## Histone H3.3 (H3-3a), Mus musculus [P84244]

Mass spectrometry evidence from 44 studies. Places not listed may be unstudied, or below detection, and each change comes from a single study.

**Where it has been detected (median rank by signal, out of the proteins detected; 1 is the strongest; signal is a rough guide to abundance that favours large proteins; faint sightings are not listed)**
bone marrow myeloid cells  no. 30 of 300 (1 study)
granulosa cells  no. 170 of 3200 (1 study)
hippocampal graft (Homo sapiens with Mus musculus)  no. 280 of 7600 (1 study)
dorsal root ganglion macrophages  no. 160 of 1900 (1 study)
cortical GFP-negative cells  no. 260 of 3900 (2 studies, 39 to 490)
kidney (Mus musculus with Mouse kidney parvovirus)  no. 210 of 2100 (1 study)
pulmonary artery smooth muscle cells  no. 250 of 2200 (1 study)
dendritic cells  no. 130 of 560 (1 study)
cortex  no. 450 of 1200 (2 studies, 200 to 690)
CLU177 cells  no. 1100 of 4100 (1 study)
triceps brachii muscle  no. 760 of 2000 (1 study)
naive CD4+ T cells  no. 850 of 1600 (1 study)
submandibular gland  no. 1600 of 3900 (1 study)
intestine  no. 1700 of 4500 (1 study)
sublingual gland  no. 1700 of 3900 (1 study)
NIH-3T3 cells  no. 2200 of 6200 (2 studies, 27 to 4400)
bone marrow-derived macrophages  no. 2200 of 5700 (2 studies, 790 to 3500)
Th17 cells  no. 1900 of 3100 (1 study)
colon epithelial cells  no. 2900 of 6800 (1 study)
colon epithelium (Mus musculus with Citrobacter rodentium)  no. 3000 of 6300 (1 study)
ovary  no. 3500 of 5900 (1 study)
embryo head  no. 4500 of 7400 (1 study)
B16-F10 cells  no. 5100 of 7400 (1 study)
fibroblasts  no. 5400 of 7900 (1 study)

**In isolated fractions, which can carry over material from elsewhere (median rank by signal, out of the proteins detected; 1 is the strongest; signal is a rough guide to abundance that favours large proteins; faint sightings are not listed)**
forebrain excitatory neurons, nucleus  no. 37 of 2100 (1 study)
spinal cord, insoluble fraction  no. 65 of 3800 (1 study)
embryonic stem cells, acid-extracted histones  no. 58 of 1200 (1 study)
liver, decellularized extracellular matrix  no. 35 of 140 (1 study)
liver, extracellular matrix  no. 250 of 2800 (1 study)
urinary bladder, integral membranes  no. 210 of 1800 (1 study)
spleen, integral membranes  no. 240 of 2200 (1 study)
lung, integral membranes  no. 300 of 2200 (1 study)
hippocampus, synaptic membranes  no. 470 of 2900 (1 study)
retina, membranes  no. 320 of 1100 (1 study)
brain microvessels, microvascular fragments  no. 920 of 9100 (1 study)
intestine, integral membranes  no. 450 of 1900 (1 study)
cerebral cortex, synaptic fraction  no. 440 of 1700 (1 study)
striatum, synaptosomes  no. 1100 of 7800 (1 study)
embryonic stem cells, chromatin  no. 2300 of 7900 (1 study)

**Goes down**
wild-type C. rodentium-attached cells (6 dpi) vs uninfected, in EpCAM+ colonic epithelial cells sorted from distal colon of C57BL/6 mice: 1.5-fold (n=3)
CRM12 C. rodentium-attached cells (6 dpi) vs uninfected, in EpCAM+ colonic epithelial cells sorted from distal colon of C57BL/6 mice: 1.3-fold (n=3)
bleomycin (21 days) vs PBS, in wild type, in lung of adult C57BL/6J mice: 1.6-fold (n=3)

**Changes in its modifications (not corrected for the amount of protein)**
S29 phosphorylation (P84244): JAK2 V617F vs wild-type JAK2, both untreated, in mouse Ba/F3 pro-B cells expressing JAK2: 1.6-fold higher (n=4)
S29 phosphorylation (P84244): ruxolitinib and EPO vs EPO alone, wild-type JAK2, in mouse Ba/F3 pro-B cells expressing JAK2: 4.7-fold lower (n=4)
S32 phosphorylation (P84244): 72 h of epiblast-like cell induction vs untreated, in mouse embryonic stem cells (E14TG2a) differentiated towards epiblast-like cells: 2.4-fold higher (n=4)
T81 phosphorylation (P84244): 32 °C vs 37 °C, both in 350 mOsm/l medium, in quiescent primary lung fibroblasts from mice, grown to confluence in culture: 2.6-fold higher (n=2)